**CCDC85A – Coiled-coil domain containing 85A, Gallus gallus**

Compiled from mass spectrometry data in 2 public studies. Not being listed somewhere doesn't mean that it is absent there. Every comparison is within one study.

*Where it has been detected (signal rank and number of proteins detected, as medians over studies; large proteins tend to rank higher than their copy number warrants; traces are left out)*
brain  #4400 of 6300 (1 study)

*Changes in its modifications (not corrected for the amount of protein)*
S285 phosphorylation (A0A1L1RJ65): diapause (cold storage at 16 °C for about a week) vs fresh [chicken embryos (blastoderm)]: 1.5× lower (n=3)
S342 phosphorylation (A0A1L1RJ65): diapause (cold storage at 16 °C for about a week) vs fresh [chicken embryos (blastoderm)]: 1.5× lower (n=3)